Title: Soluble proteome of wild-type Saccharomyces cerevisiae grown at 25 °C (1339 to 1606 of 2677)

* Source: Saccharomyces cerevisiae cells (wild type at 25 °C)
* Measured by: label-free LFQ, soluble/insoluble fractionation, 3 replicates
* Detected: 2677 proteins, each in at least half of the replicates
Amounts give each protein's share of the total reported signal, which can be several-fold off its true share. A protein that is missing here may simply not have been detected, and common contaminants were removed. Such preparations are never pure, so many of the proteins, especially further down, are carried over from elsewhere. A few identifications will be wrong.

rank	gene	accession	name	share (ppm)	found in	annotated in
1339	TMA108	P40462	Protein TMA108	29	3/3	cytoplasm
1340	IMO32	P53219	Probable alcohol acetyltransferase	29	3/3	mitochondrion
1341	RTR1	P40084	RNA polymerase II subunit B1 CTD phosphatase RTR1	29	3/3	cytoplasm and nucleus
1342	SKI3	P17883	Superkiller protein 3	29	3/3	cytoplasm and nucleus
1343	MRPS17	Q03246	Small ribosomal subunit protein uS17m	29	3/3	mitochondrion
1344	SSP120	P39931	Protein SSP120	29	3/3	
1345	RSM7	P47150	Small ribosomal subunit protein uS7m	29	3/3	mitochondrion
1346	INM1	P38710	Inositol monophosphatase 1	29	3/3	cytoplasm and nucleus
1347	DBP10	Q12389	ATP-dependent RNA helicase DBP10	29	3/3	nucleus and nucleolus
1348	RPS29B	P41058	Small ribosomal subunit protein uS14B	28	3/3	cytoplasm
1349	RPL9B	P51401	Large ribosomal subunit protein uL6B	28	3/3	cytoplasm
1350	YER010C	P40011	4-hydroxy-4-methyl-2-oxoglutarate aldolase	28	3/3	
1351	UBP14	P38237	Ubiquitin carboxyl-terminal hydrolase 14	28	3/3	cytoplasm and nucleus
1352	ATG42	P38109	Vacuolar serine-type carboxypeptidase ATG42	28	3/3	vacuole
1353	SGN1	P40561	RNA-binding protein SGN1	28	3/3	cytoplasm
1354	RIA1	P53893	Ribosome assembly protein 1	28	3/3	cytoplasm
1355	BOI2	P39969	BEM1-interacting protein 2	28	3/3	bud and bud neck
1356	UBC9	P50623	SUMO-conjugating enzyme UBC9	28	3/3	nucleus
1357	SDC1	Q03323	COMPASS component SDC1	28	3/3	nucleus
1358	GSY2	P27472	Glycogen [starch] synthase isoform 2	28	3/3	cytoplasm and cytosol
1359	NOP14	Q99207	Nucleolar complex protein 14	28	3/3	nucleus and nucleolus
1360	TAF6	P53040	SAGA complex/transcription factor TFIID complex subunit TAF6	28	3/3	nucleus and cytoplasm
1361	RRT14	P40470	Regulator of rDNA transcription protein 14	28	3/3	nucleus and nucleolus
1362	MLP2	P40457	Protein MLP2	28	3/3	nucleus and cytoplasm
1363	MSS51	P32335	Protein MSS51, mitochondrial	28	3/3	mitochondrion
1364	NUP133	P36161	Nucleoporin NUP133	28	3/3	nucleus and nuclear pore complex
1365	NAR1	P23503	Cytosolic Fe-S cluster assembly factor NAR1	28	3/3	cytoplasm and nucleus
1366	MLC2	Q06580	Myosin light chain 2	28	3/3	bud neck
1367	PAL1	Q05518	Protein PAL1	28	3/3	cell membrane
1368	YRA2	P36036	RNA annealing protein YRA2	27	3/3	nucleus
1369	RTT10	Q08924	tRNA (34-2'-O)-methyltransferase regulator RTT10	27	3/3	cytoplasm and endosome
1370	GON7	P46984	EKC/KEOPS complex subunit GON7	27	3/3	nucleus and chromosome
1371	PHA2	P32452	Probable prephenate dehydratase	27	3/3	cytoplasm
1372	RIB1	P38066	GTP cyclohydrolase-2	27	3/3	
1373	ZNG1	P53729	Zinc-regulated GTPase metalloprotein activator 1	27	3/3	
1374	IGO2	Q9P305	mRNA stability protein IGO2	27	3/3	cytoplasm and nucleus
1375	APN1	P22936	Apurinic-apyrimidinic endonuclease 1	27	3/3	nucleus
1376	FSH3	Q99369	Family of serine hydrolases 3	27	3/3	
1377	GIN4	Q12263	Serine/threonine-protein kinase GIN4	27	3/3	cytoplasm and bud neck
1378	NGL2	Q03264	RNA exonuclease NGL2	27	3/3	cytoplasm and nucleus
1379	THO2	P53552	THO complex subunit 2	27	3/3	nucleus
1380	SMF3	Q12078	Iron transporter SMF3	27	3/3	vacuole and endoplasmic reticulum
1381	HAT1	Q12341	Histone acetyltransferase type B catalytic subunit	27	3/3	cytoplasm and nucleus
1382	PPZ1	P26570	Serine/threonine-protein phosphatase PP-Z1	27	3/3	
1383	POM152	P39685	Nucleoporin POM152	27	3/3	nucleus and nuclear pore complex
1384	SHE2	P36068	SWI5-dependent HO expression protein 2	27	3/3	cytoplasm and nucleus
1385	RET1	P22276	DNA-directed RNA polymerase III subunit RPC2	27	3/3	nucleus
1386	YPL245W	Q12179	Uncharacterized protein YPL245W	27	3/3	cytoplasm and nucleus
1387	SLM4	P38247	Protein SLM4	27	3/3	vacuole
1388	RAD27	P26793	Flap endonuclease 1	27	3/3	nucleus and nucleolus
1389	BUD23	P25627	18S rRNA (guanine(1575)-N(7))-methyltransferase	27	3/3	cytoplasm and nucleus
1390	JIP5	Q06214	WD repeat-containing protein JIP5	27	3/3	nucleus and nucleolus
1391	GIM4	P40005	Prefoldin subunit 2	27	3/3	cytoplasm
1392	PEX19	Q07418	Peroxisomal membrane protein import receptor PEX19	27	3/3	cytoplasm and peroxisome
1393	RRT2	P38332	Diphthine methyltransferase	26	3/3	cytoplasm and endosome
1394	MRPS35	P53292	Small ribosomal subunit protein mS45	26	3/3	mitochondrion
1395	ERG11	P10614	Lanosterol 14-alpha demethylase CYP51	26	3/3	endoplasmic reticulum
1396	PRS2	P38620	Ribose-phosphate pyrophosphokinase 2	26	3/3	cytoplasm
1397	YJR142W	P47173	Uncharacterized protein YJR142W	26	3/3	
1398	URE2	P23202	Transcriptional regulator URE2	26	3/3	cytoplasm
1399	MCM4	P30665	DNA replication licensing factor MCM4	26	3/3	nucleus
1400	YDR391C	Q04170	Uncharacterized protein YDR391C	26	3/3	cytoplasm and nucleus
1401	DOT5	P40553	Peroxiredoxin DOT5	26	3/3	nucleus and chromosome
1402	MSC6	Q08818	Meiotic sister-chromatid recombination protein 6, mitochondrial	26	3/3	mitochondrion
1403	BPL1	P48445	Biotin--protein ligase	26	3/3	cytoplasm
1404	PTI1	P39927	Protein PTI1	26	3/3	nucleus
1405	CWH41	P53008	Mannosyl-oligosaccharide glucosidase	26	3/3	endoplasmic reticulum
1406	PRP19	P32523	Pre-mRNA-processing factor 19	26	3/3	nucleus
1407	APJ1	P53940	J domain-containing protein APJ1	26	2/3	cytoplasm and nucleus
1408	OCA1	P50946	Putative tyrosine-protein phosphatase OCA1	26	3/3	cytoplasm
1409	DPH6	Q12429	Diphthine--ammonia ligase	25	3/3	cytoplasm
1410	EDC3	P39998	Enhancer of mRNA-decapping protein 3	25	3/3	cytoplasm and p-body
1411	CHA1	P25379	Catabolic L-serine/threonine dehydratase	25	3/3	mitochondrion
1412	DDI1	P40087	DNA damage-inducible protein 1	25	3/3	cytoplasm and cell membrane
1413	PMR1	P13586	Calcium-transporting ATPase 1	25	3/3	Golgi
1414	CKS1	P20486	Cyclin-dependent kinases regulatory subunit	25	3/3	
1415	UTP21	Q06078	U3 small nucleolar RNA-associated protein 21	25	3/3	nucleus and nucleolus
1416	VMS1	Q04311	tRNA endonuclease VMS1	25	3/3	cytoplasm and mitochondrion
1417	MRPL3	P36516	Large ribosomal subunit protein mL44	25	3/3	mitochondrion
1418	UTP23	Q12339	rRNA-processing protein UTP23	25	3/3	mitochondrion and nucleus
1419	CCA1	P21269	CCA tRNA nucleotidyltransferase, mitochondrial	25	3/3	mitochondrion and cytoplasm
1420	SPE4	Q12455	Spermine synthase SPE4	25	3/3	
1421	SNQ2	P32568	Protein SNQ2	25	3/3	membrane
1422	RRP14	P36080	Ribosomal RNA-processing protein 14	25	3/3	nucleus and nucleolus
1423	TYR1	P20049	Prephenate dehydrogenase [NADP(+)]	25	3/3	
1424	RPD3	P32561	Histone deacetylase RPD3	25	3/3	cytoplasm and nucleus
1425	SIL1	Q08199	Nucleotide exchange factor SIL1	25	3/3	endoplasmic reticulum
1426	RNA15	P25299	mRNA 3'-end-processing protein RNA15	25	3/3	nucleus
1427	YCF1	P39109	Metal resistance protein YCF1	25	3/3	vacuole
1428	PAF1	P38351	RNA polymerase II-associated protein 1	25	3/3	nucleus and nucleoplasm
1429	SSE2	P32590	Heat shock protein homolog SSE2	25	3/3	
1430	YIP3	P53633	Prenylated Rab acceptor 1	25	3/3	Golgi and peroxisome
1431	SLX9	P53251	Ribosome biogenesis protein SLX9	25	3/3	nucleus and nucleolus
1432	APL5	Q08951	AP-3 complex subunit delta	25	3/3	Golgi and cytoplasmic vesicle
1433	SLK19	Q08581	Kinetochore protein SLK19	25	3/3	chromosome and centromere
1434	RPA14	P50106	DNA-directed RNA polymerase I subunit RPA14	25	3/3	nucleus and nucleolus
1435	HSP42	Q12329	Heat shock protein 42	25	3/3	
1436	RRP42	Q12277	Exosome complex component RRP42	25	3/3	cytoplasm and nucleus
1437	SMD2	Q06217	Small nuclear ribonucleoprotein Sm D2	24	3/3	nucleus and cytoplasm
1438	RPL42B/RPL42A	P0CX28	Large ribosomal subunit protein eL42B	24	3/3	cytoplasm
1439	YGR017W	P53210	Uncharacterized protein YGR017W	24	3/3	
1440	NPR1	P22211	Nitrogen permease reactivator protein	24	3/3	cytoplasm
1441	PET123	P17558	Small ribosomal subunit protein mS26	24	3/3	mitochondrion
1442	MPM1	P40364	Mitochondrial peculiar membrane protein 1	24	3/3	mitochondrion
1443	CKB1	P43639	Casein kinase II subunit beta	24	3/3	
1444	CPR7	P47103	Peptidyl-prolyl cis-trans isomerase CYP7	24	3/3	
1445	IMP4	P53941	U3 small nucleolar ribonucleoprotein protein IMP4	24	3/3	nucleus and nucleolus
1446	FCP1	Q03254	RNA polymerase II subunit A C-terminal domain phosphatase	24	3/3	nucleus
1447	VPH1	P32563	V-type proton ATPase subunit a, vacuolar isoform	24	3/3	vacuole
1448	CRZ1	P53968	Transcriptional regulator CRZ1	24	3/3	nucleus and cytoplasm
1449	VAM7	P32912	Vacuolar morphogenesis protein 7	24	3/3	vacuole
1450	YGL159W	P53110	Uncharacterized protein YGL159W	24	3/3	
1451	RIM15	P43565	Serine/threonine-protein kinase RIM15	24	3/3	cytoplasm and nucleus
1452	PCL6	P40038	PHO85 cyclin-6	24	3/3	cytoplasm and nucleus
1453	MDM20	Q12387	N-terminal acetyltransferase B complex subunit MDM20	24	3/3	cytoplasm
1454	OXP1	P28273	5-oxoprolinase	24	3/3	cytoplasm
1455	MRN1	Q08925	RNA-binding protein MRN1	24	3/3	cytoplasm
1456	TMA17	Q12513	Translation machinery-associated protein 17	24	3/3	cytoplasm and nucleus
1457	BNA5	Q05979	Kynureninase	24	3/3	cytoplasm and nucleus
1458	IMP3	P32899	U3 small nucleolar ribonucleoprotein protein IMP3	24	3/3	nucleus and nucleolus
1459	DRN1	P53255	CWF19-like protein DRN1	24	3/3	nucleus and cytoplasm
1460	SRB2	P34162	Mediator of RNA polymerase II transcription subunit 20	24	3/3	nucleus
1461	GET4	Q12125	Golgi to ER traffic protein 4	24	3/3	cytoplasm
1462	RCL1	Q08096	rRNA processing protein RCL1	23	3/3	nucleus and nucleolus
1463	HOS3	Q02959	Histone deacetylase HOS3	23	3/3	nucleus
1464	REI1	P38344	Cytoplasmic 60S subunit biogenesis factor REI1	23	3/3	cytoplasm
1465	FAP7	Q12055	Adenylate kinase isoenzyme 6 homolog FAP7	23	3/3	cytoplasm and nucleus
1466	YCR016W	P25617	Uncharacterized protein YCR016W	23	3/3	
1467	NUP57	P48837	Nucleoporin NUP57	23	3/3	nucleus and nuclear pore complex
1468	PTC1	P35182	Protein phosphatase 2C homolog 1	23	3/3	peroxisome
1469	XPT1	P47165	Xanthine phosphoribosyltransferase 1	23	3/3	cytoplasm
1470	RPL24A	P04449	Large ribosomal subunit protein eL24A	23	3/3	cytoplasm
1471	PRI1	P10363	DNA primase small subunit	23	3/3	
1472	ABZ1	P37254	Aminodeoxychorismate synthase	23	3/3	cytoplasm
1473	MZM1	Q03429	Mitochondrial zinc maintenance protein 1, mitochondrial	23	3/3	mitochondrion
1474	KAP122	P32767	Importin beta-like protein KAP122	23	3/3	nucleus
1475	ALB1	P47019	Ribosome biogenesis protein ALB1	23	3/3	cytoplasm and nucleus
1476	KAP104	P38217	Importin subunit beta-2	23	3/3	cytoplasm and nucleus
1477	UTP5	Q04177	U3 small nucleolar RNA-associated protein 5	23	3/3	nucleus and nucleolus
1478	IAH1	P41734	Isoamyl acetate-hydrolyzing esterase	23	3/3	
1479	UFD2	P54860	E4 ubiquitin-protein ligase UFD2	23	3/3	cytoplasm and nucleus
1480	CAR2	P07991	Ornithine aminotransferase	23	3/3	cytoplasm
1481	YJR096W	P47137	Uncharacterized oxidoreductase YJR096W	23	3/3	
1482	TRM9	P49957	tRNA (carboxymethyluridine(34)-5-O)-methyltransferase	23	3/3	cytoplasm and nucleus
1483	CIT2	P08679	Citrate synthase, peroxisomal	23	3/3	cytoplasm and peroxisome
1484	URB1	P34241	Nucleolar pre-ribosomal-associated protein 1	23	3/3	nucleus and nucleolus
1485	PSK1	P31374	Serine/threonine-protein kinase PSK1	23	3/3	cytoplasm
1486	SUM1	P46676	Suppressor of mar1-1 protein	23	3/3	nucleus
1487	LDB19	Q12502	Protein LDB19	23	3/3	cytoplasm and Golgi
1488	GET1	P53192	Golgi to ER traffic protein 1	23	2/3	endoplasmic reticulum and Golgi
1489	MRPL1	Q04599	Large ribosomal subunit protein uL1m	22	3/3	mitochondrion
1490	HEM12	P32347	Uroporphyrinogen decarboxylase	22	3/3	nucleus and cytoplasm
1491	SPT15	P13393	TATA-box-binding protein	22	3/3	nucleus
1492	PEP5	P12868	E3 ubiquitin-protein ligase PEP5	22	3/3	vacuole
1493	TDA3	P38758	Putative oxidoreductase TDA3	22	3/3	cytoplasm and late endosome
1494	PFD1	P46988	Prefoldin subunit 1	22	3/3	cytoplasm
1495	LSM3	P57743	LSM complex subunit LSM3	22	3/3	nucleus and nucleolus
1496	FZO1	P38297	Mitofusin FZO1	22	3/3	mitochondrion
1497	TSR3	Q12094	18S rRNA aminocarboxypropyltransferase	22	3/3	cytoplasm and nucleus
1498	SMB1	P40018	Small nuclear ribonucleoprotein-associated protein B	22	3/3	nucleus and cytoplasm
1499	SMD3	P43321	Small nuclear ribonucleoprotein Sm D3	22	3/3	cytoplasm and cytosol
1500	BEM2	P39960	GTPase-activating protein BEM2/IPL2	22	3/3	
1501	MXR1	P40029	Peptide methionine sulfoxide reductase	22	3/3	
1502	YBR056W	P38081	Uncharacterized glycosyl hydrolase YBR056W	22	3/3	mitochondrion
1503	PPA2	P28239	Inorganic pyrophosphatase, mitochondrial	22	3/3	mitochondrion
1504	MAD2	P40958	Mitotic spindle checkpoint component MAD2	22	3/3	nucleus
1505	TRM3	Q07527	tRNA (guanosine(18)-2'-O)-methyltransferase	22	3/3	cytoplasm
1506	VAC8	P39968	Vacuolar protein 8	22	3/3	vacuole
1507	VPS74	Q06385	Vacuolar protein sorting-associated protein 74	22	3/3	Golgi
1508	FSH2	Q05015	Family of serine hydrolases 2	22	3/3	cytoplasm
1509	LRP1	P38801	Exosome complex protein LRP1	22	3/3	nucleus
1510	RQC1	Q05468	Ribosome quality control complex subunit 1	22	3/3	cytoplasm
1511	FOL3	Q12676	Dihydrofolate synthetase	22	3/3	cytoplasm
1512	FCF2	Q12035	rRNA-processing protein FCF2	22	3/3	nucleus and nucleolus
1513	TOM22	P49334	Mitochondrial import receptor subunit TOM22	22	3/3	mitochondrion
1514	STE20	Q03497	Serine/threonine-protein kinase STE20	22	3/3	cytoplasm and nucleus
1515	TIM10	P87108	Mitochondrial import inner membrane translocase subunit TIM10	22	3/3	mitochondrion
1516	PDR15	Q04182	ATP-dependent permease PDR15	22	3/3	membrane
1517	MNS1	P32906	Endoplasmic reticulum mannosyl-oligosaccharide 1,2-alpha-mannosidase	22	2/3	endoplasmic reticulum
1518	RSC6	P25632	Chromatin structure-remodeling complex protein RSC6	22	3/3	nucleus
1519	PEX3	P28795	Peroxisomal biogenesis factor 3	21	3/3	peroxisome
1520	POL5	P39985	rDNA transcriptional regulator POL5	21	3/3	nucleus and nucleolus
1521	RRP45	Q05636	Exosome complex component RRP45	21	3/3	cytoplasm and nucleus
1522	UTP20	P35194	U3 small nucleolar RNA-associated protein 20	21	3/3	cytoplasm and nucleus
1523	MRPL19	P53875	Large ribosomal subunit protein uL11m	21	3/3	mitochondrion
1524	GCD7	P32502	Translation initiation factor eIF2B subunit beta	21	3/3	cytoplasm and cytosol
1525	TOA1	P32773	Transcription initiation factor IIA large subunit	21	3/3	cytoplasm and nucleus
1526	GPM3	Q12326	Phosphoglycerate mutase 3	21	3/3	
1527	RPB7	P34087	DNA-directed RNA polymerase II subunit RPB7	21	3/3	nucleus and cytoplasm
1528	IST2	P38250	Increased sodium tolerance protein 2	21	3/3	cell membrane
1529	NOB1	Q08444	20S-pre-rRNA D-site endonuclease NOB1	21	3/3	cytoplasm and nucleus
1530	YNL035C	P53962	Uncharacterized WD repeat-containing protein YNL035C	21	3/3	
1531	ELP6	Q04868	Elongator complex protein 6	21	3/3	cytoplasm and nucleus
1532	PFF1	P38244	Vacuolar membrane protease	21	3/3	vacuole
1533	UBP10	P53874	Ubiquitin carboxyl-terminal hydrolase 10	21	3/3	nucleus and chromosome
1534	MCM6	P53091	DNA replication licensing factor MCM6	21	3/3	nucleus
1535	DAS2	Q12084	Putative uridine kinase DAS2	21	3/3	cytoplasm and nucleus
1536	AIM7	Q12156	Protein AIM7	21	3/3	cytoplasm and nucleus
1537	ARP7	Q12406	Actin-related protein 7	21	3/3	nucleus
1538	CAB3	P36076	Coenzyme A biosynthesis protein 3	21	3/3	cytoplasm
1539	SSQ1	Q05931	Iron-sulfur cluster biogenesis chaperone, mitochondrial	21	3/3	mitochondrion
1540	SVL3	Q03088	Styryl dye vacuolar localization protein 3	21	3/3	cytoplasm and bud
1541	YPD1	Q07688	Phosphorelay intermediate protein YPD1	21	3/3	cytoplasm and nucleus
1542	YHR122W	P38829	MIP18 family protein YHR122W	21	3/3	
1543	IMG1	P25626	Large ribosomal subunit protein bL19m	21	3/3	mitochondrion
1544	CDC34	P14682	Ubiquitin-conjugating enzyme E2-34 kDa	20	3/3	cytoplasm and nucleus
1545	REF2	P42073	RNA end formation protein 2	20	3/3	nucleus
1546	INP53	Q12271	Polyphosphatidylinositol phosphatase INP53	20	3/3	cytoplasm
1547	SMC3	P47037	Structural maintenance of chromosomes protein 3	20	3/3	nucleus and chromosome
1548	RKM4	Q12504	Ribosomal lysine N-methyltransferase 4	20	3/3	nucleus
1549	SSO2	P39926	Protein SSO2	20	3/3	membrane
1550	RTT103	Q05543	Regulator of Ty1 transposition protein 103	20	3/3	nucleus
1551	RPC17	P47076	DNA-directed RNA polymerase III subunit RPC9	20	3/3	nucleus
1552	UME1	Q03010	Transcriptional regulatory protein UME1	20	3/3	cytoplasm and nucleus
1553	MDE1	P47095	Methylthioribulose-1-phosphate dehydratase	20	3/3	cytoplasm
1554	NUP42	P49686	Nucleoporin NUP42	20	3/3	nucleus and nuclear pore complex
1555	RRF1	P38771	Ribosome-recycling factor, mitochondrial	20	3/3	mitochondrion
1556	COS3/COS2/COS4/…	P0CX13	Protein COS3	20	3/3	membrane
1557	SRB6	P32570	Mediator of RNA polymerase II transcription subunit 22	20	3/3	nucleus
1558	DDR48	P18899	Stress protein DDR48	20	3/3	
1559	TAF10	Q12030	SAGA complex/transcription factor TFIID complex subunit TAF10	20	3/3	nucleus
1560	SKI8	Q02793	Antiviral protein SKI8	20	3/3	cytoplasm and nucleus
1561	PST1	Q12355	Cell wall mannoprotein PST1	20	3/3	cell membrane and secreted
1562	YGR117C	P53270	Uncharacterized protein YGR117C	20	3/3	
1563	NKP1	Q12493	Inner kinetochore subunit NKP1	20	3/3	nucleus and chromosome
1564	TIM8	P57744	Mitochondrial import inner membrane translocase subunit TIM8	20	3/3	mitochondrion
1565	MRPL15	P36523	Large ribosomal subunit protein mL57	20	3/3	mitochondrion
1566	HRR25	P29295	Casein kinase I homolog HRR25	20	3/3	cytoplasm and nucleus
1567	NHP10	Q03435	Non-histone protein 10	20	3/3	nucleus
1568	GTB1	Q04924	Glucosidase 2 subunit beta	20	2/3	endoplasmic reticulum
1569	NQM1	P53228	Transaldolase NQM1	20	2/3	
1570	LEA1	Q08963	U2 small nuclear ribonucleoprotein A'	20	3/3	nucleus
1571	NOP9	P47077	Nucleolar protein 9	19	3/3	nucleus and nucleolus
1572	TRM10	Q12400	tRNA (guanine(9)-N1)-methyltransferase	19	3/3	cytoplasm and nucleus
1573	PDE2	P06776	3',5'-cyclic-nucleotide phosphodiesterase 2	19	3/3	
1574	SAG1	P20840	Alpha-agglutinin	19	3/3	secreted and cell wall
1575	TFG2	P41896	Transcription initiation factor IIF subunit beta	19	3/3	nucleus
1576	TAH1	P25638	TPR repeat-containing protein associated with Hsp90	19	3/3	cytoplasm and nucleus
1577	BUD14	P27637	Bud site selection protein 14	19	3/3	
1578	SUA7	P29055	Transcription initiation factor IIB	19	3/3	nucleus
1579	SKN7	P38889	Transcription factor SKN7	19	3/3	nucleus
1580	WHI3	P34761	Protein WHI3	19	3/3	
1581	ISN1	Q99312	IMP-specific 5'-nucleotidase 1	19	3/3	
1582	RAD51	P25454	DNA repair protein RAD51	19	3/3	nucleus and chromosome
1583	NIC96	P34077	Nucleoporin NIC96	19	3/3	nucleus and nuclear pore complex
1584	DUG2	P38149	Probable di- and tripeptidase DUG2	19	3/3	cytoplasm and nucleus
1585	PTH2	P34222	Peptidyl-tRNA hydrolase 2	19	2/3	cytoplasm
1586	RFS1	P38234	Protein RFS1	19	3/3	cytoplasm and membrane raft
1587	APM1	Q00776	AP-1 complex subunit mu-1-I	19	3/3	cytoplasmic vesicle and clathrin-coated vesicle membrane
1588	SFH1	Q06168	Chromatin structure-remodeling complex subunit SFH1	19	3/3	nucleus
1589	LHS1	P36016	Heat shock protein 70 homolog LHS1	19	3/3	endoplasmic reticulum
1590	SOK2	P53438	Protein SOK2	19	3/3	nucleus
1591	RRP36	Q12481	rRNA biogenesis protein RRP36	19	3/3	nucleus and nucleolus
1592	POP2	P39008	Poly(A) ribonuclease POP2	19	3/3	cytoplasm and nucleus
1593	POF1	P25576	Nicotinamide mononucleotide adenylyltransferase	19	3/3	cytoplasm and nucleus
1594	FUN30	P31380	ATP-dependent helicase FUN30	19	3/3	nucleus and chromosome
1595	ECM29	P38737	Proteasome component ECM29	19	3/3	cytoplasm and nucleus
1596	SCP1	Q08873	Transgelin	19	3/3	cytoplasm and cytoskeleton
1597	RSC3	Q06639	Chromatin structure-remodeling complex protein RSC3	19	3/3	nucleus
1598	CCW12	Q12127	Covalently-linked cell wall protein 12	19	3/3	secreted and cell wall
1599	RPC31	P17890	DNA-directed RNA polymerase III subunit RPC7	19	3/3	nucleus
1600	MDG1	P53885	Signal transduction protein MDG1	19	3/3	cell membrane
1601	YMR124W	P39523	Uncharacterized protein YMR124W	19	3/3	
1602	MFT1	P33441	THO complex subunit MFT1	19	3/3	nucleus
1603	SEC9	P40357	Protein transport protein SEC9	19	3/3	
1604	CDC36	P06100	General negative regulator of transcription subunit 2	19	3/3	cytoplasm and nucleus
1605	SAP185	P40856	SIT4-associating protein SAP185	19	3/3	
1606	RSM27	P53305	Small ribosomal subunit protein mS33	19	3/3	mitochondrion